## Caenorhabditis elegans mrpl-15 – Mitochondrial Ribosomal Protein, Large

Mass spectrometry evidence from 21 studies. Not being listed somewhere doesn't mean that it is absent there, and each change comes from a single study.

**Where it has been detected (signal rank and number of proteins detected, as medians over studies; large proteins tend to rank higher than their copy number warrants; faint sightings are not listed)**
• whole animal [no. 1500 of 5000 (3 studies, 1500 to 2600)]
• larva [no. 1300 of 3300 (1 study)]
• gonad [no. 1100 of 2500 (1 study)]
• young adult [no. 1800 of 5200 (2 studies, 1300 to 2300)]
• whole body [no. 1800 of 5100 (4 studies, 1400 to 3000)]
• whole organism [no. 2200 of 4100 (6 studies, 1100 to 2800)]

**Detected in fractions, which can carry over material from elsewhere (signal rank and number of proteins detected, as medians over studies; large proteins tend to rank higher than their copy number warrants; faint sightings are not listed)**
• whole animal, polysomes [no. 800 of 2900 (1 study)]
• whole animal, insoluble fraction [no. 1000 of 3900 (1 study)]

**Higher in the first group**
• L3 larvae (exiting dauer) vs dauer larvae — whole daf-2(e1370) mutant Caenorhabditis elegans larvae — 4.2x (n=3)

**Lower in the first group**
• adult day 10 vs adult day 1 — single whole adult Caenorhabditis elegans worms — 1.6x (n=10)
• adult day 5 vs adult day 1 — single whole adult Caenorhabditis elegans worms — 2.2x (n=11)
• UV-B (60 mJ/cm2, 6 h) vs mock treatment — whole L1 larvae of Caenorhabditis elegans (wild type N2) — 1.7x (n=5)
• UV-B (60 mJ/cm2, 6 h) vs mock treatment — whole L1 larvae of Caenorhabditis elegans lin-52(n771) mutants — 1.5x (n=5)
• day 6 vs day 0, wild type — insoluble protein aggregates from Caenorhabditis elegans — 1.5x (n=3)
• added Sip1 vs no added chaperone — insoluble fraction of lysate from non-synchronized hsp-17 deletion Caenorhabditis elegans heated at 37 °C — 1.6x (n=4)
• day 5 vs day 1 of adulthood, wild type — whole adult C. elegans worms — 2.1x (n=4)
• day 15 vs day 1 of adulthood, wild type — whole adult C. elegans worms — 1.8x (n=4)
• daf-2(e1370) vs wild type, both at day 15 of adulthood — whole adult C. elegans worms — 1.6x (n=4)

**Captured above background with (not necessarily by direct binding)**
• UV-crosslinked vs non-crosslinked oligo(dT) capture, wild type — oligo(dT) pull-downs from young adult wild-type Caenorhabditis elegans worms — quantified only in WT crosslinked (n=2)
• UV-crosslinked vs non-crosslinked oligo(dT) capture, vhl-1(ok161) mutant — oligo(dT) pull-downs from young adult vhl-1(ok161) mutant Caenorhabditis elegans worms — quantified only in vhl-1 crosslinked (n=2)

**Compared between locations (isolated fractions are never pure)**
• gonad vs intestine, single-worm tissue — Caenorhabditis elegans — 5.9x higher (n=6)